Title: Metabolite changes in LPS-primed mouse macrophages after engulfing apoptotic cells (negative ion mode)

LPS-primed mouse peritoneal macrophages were fed fluorescently labelled apoptotic human Jurkat T cells for one hour, washed, and left seven hours to digest what they had taken up. Macrophages that had engulfed cells were sorted and compared with macrophages never exposed to apoptotic cells. Engulfment of dying cells, called efferocytosis, is known to push macrophages toward an anti-inflammatory state.

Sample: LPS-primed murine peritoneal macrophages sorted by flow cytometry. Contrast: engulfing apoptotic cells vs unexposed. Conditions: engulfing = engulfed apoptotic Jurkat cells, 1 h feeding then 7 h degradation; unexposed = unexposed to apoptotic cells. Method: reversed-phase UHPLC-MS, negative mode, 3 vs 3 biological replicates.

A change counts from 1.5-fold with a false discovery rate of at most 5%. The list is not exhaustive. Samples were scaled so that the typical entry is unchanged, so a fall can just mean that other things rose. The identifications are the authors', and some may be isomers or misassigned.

Of 68 compounds compared, 3 were higher and none lower in “engulfing” than in “unexposed”.

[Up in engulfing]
Molecule	Fold	Replicates agreeing
Inosine	3.8×	3/3
Xanthine	2.8×	3/3

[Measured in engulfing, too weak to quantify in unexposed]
Compound	Replicates detected
Cytidine	3/3

Among the compounds that rise are two nucleosides and a purine breakdown product, inosine, xanthine and cytidine, consistent with digestion of the engulfed cell's nucleic acids. Some of this material may come directly from the ingested human cells rather than from the macrophage's own metabolism.